# Pseudomonas putida Fumarate hydratase class II (fumC) [Q88M20]

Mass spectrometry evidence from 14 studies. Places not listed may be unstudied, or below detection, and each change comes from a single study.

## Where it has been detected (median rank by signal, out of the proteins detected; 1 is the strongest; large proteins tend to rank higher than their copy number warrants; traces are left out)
• cultured cells — rank 450 of 2000 (13 studies, middle half 380 to 500)

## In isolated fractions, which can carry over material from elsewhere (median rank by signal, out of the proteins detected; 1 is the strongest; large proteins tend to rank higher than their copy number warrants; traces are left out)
• cultured cells, membranes — rank 11 of 2400 (1 study)

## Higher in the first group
• acetate vs glucose as carbon source [Pseudomonas putida KT2440 wild-type strain cultures]: 2.8× (n=3)
• evolved strain LSM1 vs parental strain JE3692, both in high sugar mixture medium [cells of engineered Pseudomonas putida KT2440 strains]: 1.5× (n=4)
• CRISPRi PP_0812+PP_0815+PP_4189 vs control strain [Pseudomonas putida KT2440 CRISPRi strains engineered for isoprenol production]: 1.9× (n=3)
• CRISPRi PP_0813+PP_0814+PP_0815 vs control strain [Pseudomonas putida KT2440 CRISPRi strains engineered for isoprenol production]: 2.1× (n=3)
• 0.2 mM NaF vs no NaF in crcB deletion [Pseudomonas putida KT2440 cells in early exponential growth]: 1.6× (n=3)

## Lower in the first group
• 2-aminoethylphosphonate as sole phosphorus source vs low phosphate [membrane-enriched fraction of cultured Pseudomonas putida BIRD-1 ΔaepXVW mutant cells]: 98× (n=3)
• isoprenol vs no isoprenol [Pseudomonas putida KT2440 strain HGL0638 cultured in M9 glucose medium]: 1.6× (n=3)
• acetate-evolved clone vs parental strain, both grown in 100 mM acetate [genome-reduced Pseudomonas putida KT2440 SEM1.4 cells grown on acetate minimal medium]: 4.9× (n=4)
• gacA E197K and fabB L77P double mutant vs parental strain, both grown in 100 mM acetate [genome-reduced Pseudomonas putida KT2440 SEM1.4 cells grown on acetate minimal medium]: 3.9× (n=4)